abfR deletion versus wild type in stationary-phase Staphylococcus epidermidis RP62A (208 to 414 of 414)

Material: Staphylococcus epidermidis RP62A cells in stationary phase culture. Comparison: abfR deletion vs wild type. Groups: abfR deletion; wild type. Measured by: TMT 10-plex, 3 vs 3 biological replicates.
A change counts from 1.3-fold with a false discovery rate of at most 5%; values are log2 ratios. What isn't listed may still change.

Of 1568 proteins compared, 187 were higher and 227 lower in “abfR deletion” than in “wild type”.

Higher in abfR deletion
symbol	description	log2 ratio
gapR	Gap transcriptional regulator	+0.5
tagA	N-acetylglucosaminyldiphosphoundecaprenol N-acetyl-beta-D-mannosaminyltransferase	+0.5
SERP0240	phosphomevalonate kinase	+0.5
SERP1845	Glyoxalase-like domain-containing protein	+0.5
purC	Phosphoribosylaminoimidazole-succinocarboxamide synthase	+0.5
SERP0700	Uncharacterized protein	+0.5
lyrA	Lysostaphin resistance protein A	+0.5
SERP1779	Siderophore synthetase	+0.5
acpP	Acyl carrier protein	+0.5
SERP0469	Phage-related replication protein	+0.5
SERP2199	5,10-methylene-tetrahydrofolate dehydrogenase	+0.5
tcaR	Transcriptional regulator TcaR	+0.5
pgk	Phosphoglycerate kinase	+0.5
SERP0172	Putative TrmH family tRNA/rRNA methyltransferase	+0.5
SERP0409	Glycerate kinase family protein	+0.5
lipM	Octanoyltransferase LipM	+0.5
metN2	Methionine import ATP-binding protein MetN 2	+0.5
prsA	Foldase protein PrsA	+0.5
SERP1942	Uncharacterized protein	+0.5
SERP0014	RND family efflux transporter, MFP component	+0.5
ureG	Urease accessory protein UreG	+0.5
SERP0057	NDxxF motif lipoprotein	+0.5
SERP2080	3-sulfolactaldehyde dehydrogenase	+0.5
accA	Acetyl-coenzyme A carboxylase carboxyl transferase subunit alpha	+0.5
SERP1191	HesA/MoeB/ThiF family protein	+0.5
SERP0395	Membrane protein, putative	+0.5
rpmE2	Large ribosomal subunit protein bL31B	+0.5
SERP1658	ABC transporter, ATP-binding protein	+0.5
miaB	tRNA-2-methylthio-N(6)-dimethylallyladenosine synthase	+0.5
SERP0273	Hydrolase, alpha/beta hydrolase fold family	+0.5
SERP0182	Methyltransferase small domain-containing protein	+0.5
SERP1129	Putative pyruvate, phosphate dikinase regulatory protein 1	+0.5
SERP2066	DUF2188 domain-containing protein	+0.5
SERP1384	DNA-binding response regulator, LuxR family	+0.5
SERP2045	Diacetyl reductase [(S)-acetoin forming]	+0.5
SERP1776	Probable heme-iron transport system permease protein IsdF	+0.5
SERP1086	Uncharacterized protein	+0.5
SERP0471	Orthopoxovirus protein, PF05708 family	+0.5
accC	Biotin carboxylase	+0.5
SERP2137	Membrane protein, putative	+0.4
lacR	Lactose phosphotransferase system repressor	+0.4
SERP0690	DUF4064 domain-containing protein	+0.4
SERP0243	Transcriptional regulator	+0.4
dltD	Protein DltD	+0.4
greA	Transcription elongation factor GreA	+0.4
mutS	DNA mismatch repair protein MutS	+0.4
rpoA	DNA-directed RNA polymerase subunit alpha	+0.4
SERP0483	Thioredoxin, putative	+0.4
SERP1451	Nitric oxide synthase oxygenase	+0.4
upp	Uracil phosphoribosyltransferase	+0.4
SERP1063	Oxidoreductase, aldo/keto reductase family	+0.4
mnmG	tRNA uridine 5-carboxymethylaminomethyl modification enzyme MnmG	+0.4
truB	tRNA pseudouridine synthase B	+0.4
spsA	Signal peptidase I	+0.4
SERP2029	Amino acid ABC transporter, amino acid-binding protein	+0.4
floA	Flotillin-like protein FloA	+0.4
SERP1916	Flavin reductase like domain-containing protein	+0.4
fabH	Beta-ketoacyl-[acyl-carrier-protein] synthase III	+0.4
SERP0357	Transcriptional regulator, DeoR family	+0.4
SERP2445	Uncharacterized lipoprotein SERP2445	+0.4
SERP1421	Ribonuclease BN, putative	+0.4
SERP0467	Uncharacterized protein	+0.4
uppP	Undecaprenyl-diphosphatase	+0.4
glmU	Bifunctional protein GlmU	+0.4
purH	Bifunctional purine biosynthesis protein PurH	+0.4
SERP1781	Sialic acid synthase	+0.4
SERP1176	Peptidase, U32 family	+0.4
mutS2	Endonuclease MutS2	+0.4
SERP1069	Transcriptional regulator, AraC family	+0.4
cmk	Cytidylate kinase	+0.4
secD	Multifunctional fusion protein	+0.4
SERP1074	Putative aromatic acid exporter C-terminal domain-containing protein	+0.4
SERP1329	FAD-dependent urate hydroxylase HpyO/Asp monooxygenase CreE-like FAD/NAD(P)-binding domain-containing protein	+0.4
srrA	Transcriptional regulatory protein SrrA	+0.4
SERP0355	Cys-tRNA(Pro)/Cys-tRNA(Cys) deacylase	+0.4
murQ	N-acetylmuramic acid 6-phosphate etherase	+0.4
fmhA	Aminoacyltransferase FemA	+0.4
modC	Molybdenum ABC transporter, ATP-binding protein ModC	+0.4
coaE	Dephospho-CoA kinase	+0.4
SERP1184	TPR domain protein	+0.4
SERP1014	NAD(P)-binding domain-containing protein	+0.4
folK	2-amino-4-hydroxy-6-hydroxymethyldihydropteridine diphosphokinase	+0.4
SERP2120	Secretory antigen SsaA-related protein	+0.4
coaD	Phosphopantetheine adenylyltransferase	+0.4

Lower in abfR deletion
symbol	description	log2 ratio
nirD	Nitrite reductase [NAD(P)H], small subunit	-0.6
dapH	2,3,4,5-tetrahydropyridine-2,6-dicarboxylate N-acetyltransferase	-0.6
cysJ	assimilatory sulfite reductase (NADPH)	-0.6
SERP0338	AraC effector-binding domain-containing protein	-0.6
SERP0035	Homocysteine S-methyltransferase/5-methyltetrahydrofolate--homocysteine methyltransferase, putative	-0.6
pxpA	5-oxoprolinase subunit A	-0.6
SERP0103	MutT/nudix family protein	-0.6
hpf	Ribosome hibernation promotion factor	-0.6
SERP2330	Thiamine pyrimidine synthase	-0.6
SERP0927	Amino acid carrier protein	-0.6
gcvPA	Probable glycine dehydrogenase (decarboxylating) subunit 1	-0.6
SERP0033	Cyclase, putative	-0.6
mqo1	Probable malate:quinone oxidoreductase 1	-0.6
SERP1169	Acetyl-CoA carboxylase, biotin carboxylase, putative	-0.6
SERP1959	Uncharacterized lipoprotein SERP1959	-0.6
fumC	Fumarate hydratase class II	-0.6
SERP1286	OsmC/Ohr family protein	-0.6
pgi	Glucose-6-phosphate isomerase	-0.6
SERP0216	3-hexulose-6-phosphate synthase	-0.6
vraA	Putative long chain fatty acid-CoA ligase VraA	-0.6
SERP1988	uroporphyrinogen-III C-methyltransferase	-0.6
scdA	Iron-sulfur cluster repair protein ScdA	-0.6
SERP0256	Conserved domain protein	-0.6
gltD	Glutamate synthase, small subunit	-0.6
mqo3	Probable malate:quinone oxidoreductase 3	-0.6
SERP0217	SIS domain protein	-0.6
SERP2188	precorrin-2 dehydrogenase	-0.6
nirB	Nitrite reductase [NAD(P)H], large subunit	-0.6
cysC	Adenylyl-sulfate kinase	-0.6
SERP1686	Membrane protein, putative	-0.6
lipL	Octanoyl-[GcvH]:protein N-octanoyltransferase	-0.6
carA	Carbamoyl phosphate synthase small chain	-0.6
drp35	Lactonase drp35	-0.6
SERP0626	Acetyltransferase, GNAT family	-0.6
serA	D-3-phosphoglycerate dehydrogenase	-0.6
SERP1094	Proline dipeptidase	-0.6
narJ	Respiratory nitrate reductase, delta subunit	-0.5
SERP0854	Uncharacterized protein	-0.5
chdC	Coproheme decarboxylase	-0.5
SERP1308	Aminoglycoside phosphotransferase domain-containing protein	-0.5
lip	Lipase	-0.5
SERP0439	DUF4887 domain-containing protein	-0.5
SERP2344	phosphoenolpyruvate--glycerone phosphotransferase	-0.5
pepA	Glutamyl-aminopeptidase	-0.5
SERP2017	Amino acid permease family protein	-0.5
abcA	ABC transporter, ATP-binding/permease protein	-0.5
SERP0218	Hydrolase, haloacid dehalogenase-like family	-0.5
SERP1481	Aminotransferase, putative	-0.5
hssR	Heme response regulator HssR	-0.5
SERP2090	Phosphinothricin acetyltransferase, putative	-0.5
uraA	Uracil permease	-0.5
SERP2420	PepSY domain-containing protein	-0.5
qoxA	Probable quinol oxidase subunit 2	-0.5
SERP0923	Uncharacterized protein SERP0923	-0.5
lacD	Tagatose 1,6-diphosphate aldolase	-0.5
dapA	4-hydroxy-tetrahydrodipicolinate synthase	-0.5
isdG	Heme oxygenase (staphylobilin-producing)	-0.5
nagD	Acid sugar phosphatase	-0.5
crr	PTS system glucose-specific EIIA component	-0.5
thiM	Hydroxyethylthiazole kinase	-0.5
SERP0335	Cytokinin riboside 5'-monophosphate phosphoribohydrolase	-0.5
SERP1282	GAF domain protein	-0.5
dapB	4-hydroxy-tetrahydrodipicolinate reductase	-0.5
pdxS	Pyridoxal 5'-phosphate synthase subunit PdxS	-0.5
fbp	Fructose-1,6-bisphosphatase class 3	-0.5
pepF	Oligopeptidase F	-0.5
hemC	Porphobilinogen deaminase	-0.5
SERP0115	Nucleoid-associated protein SERP0115	-0.5
pdhA	Pyruvate dehydrogenase E1 component subunit alpha	-0.5
SERP2311	Acetyltransferase, GNAT family	-0.5
SERP0857	Pyruvate ferredoxin oxidoreductase, beta subunit	-0.5
SERP2175	Amidohydrolase family protein	-0.5
aldA-1	Aldehyde dehydrogenase	-0.5
SERP0975	XpaC protein, putative	-0.5
SERP0107	Transcriptional regulatory protein GltC, putative	-0.5
SERP0491	Lipoprotein	-0.5
ccpA	Catabolite control protein A	-0.4
SERP1477	ABC transporter, ATP-binding protein	-0.4
SERP0392	Di-tripeptide transporter, putative	-0.4
SERP1165	Hydrolase, HAD-superfamily, subfamily IIIA	-0.4
SERP0232	Amino acid permease family protein	-0.4
cysK	Cysteine synthase	-0.4
folE2	GTP cyclohydrolase FolE2	-0.4
SERP1271	Uncharacterized peptidase SERP1271	-0.4
SERP2382	FAD:protein FMN transferase	-0.4
pyrR	Bifunctional protein PyrR	-0.4
nth	Endonuclease III	-0.4
mdh	Malate dehydrogenase	-0.4
cysH	Adenosine 5'-phosphosulfate reductase	-0.4
SERP2015	Peptidase C39-like domain-containing protein	-0.4
SERP1386	RNA pseudouridylate synthase	-0.4
SERP0192	Ornithine cyclodeaminase/mu-crystallin family protein	-0.4
SERP2211	DUF2648 domain-containing protein	-0.4
SERP0244	Oxidoreductase, aldo/keto reductase family	-0.4
katA	Catalase	-0.4
metN1	Methionine import ATP-binding protein MetN 1	-0.4
hisC	Histidinol-phosphate aminotransferase	-0.4
SERP1260	Amino acid permease family protein	-0.4
argJ	Arginine biosynthesis bifunctional protein ArgJ	-0.4
SERP2254	Chromate transporter	-0.4
SERP0856	Pyruvate ferredoxin oxidoreductase, alpha subunit	-0.4
aroD	3-dehydroquinate dehydratase	-0.4
SERP2068	Signal transduction protein TRAP	-0.4
narT	Probable nitrate transporter NarT	-0.4
SERP1983	GAF domain-containing protein	-0.4
SERP1018	DUF1798 family protein	-0.4
menG	Demethylmenaquinone methyltransferase	-0.4
mraZ	Transcriptional regulator MraZ	-0.4
SERP0969	Alanine racemase family protein	-0.4
SERP1126	tRNA methyltransferase	-0.4
SERP2405	Uncharacterized sensor-like histidine kinase SERP2405	-0.4
SERP0556	Uncharacterized protein SERP0556	-0.4
SERP0289	Na+/H+ antiporter, putative	-0.4
SERP1110	Metallo-beta-lactamase family protein	-0.4
SERP0263	Endonuclease III, putative	-0.4
rpsR	Small ribosomal subunit protein bS18	-0.4
SERP2134	Aminotransferase	-0.4
csd	Probable cysteine desulfurase	-0.4
SERP0541	General stress protein 13	-0.4
SERP0333	Uncharacterized protein	-0.4
SERP1740	Peptidase M20 domain-containing protein 2	-0.4
dnaN	Beta sliding clamp	-0.4
trpS	Tryptophan--tRNA ligase	-0.4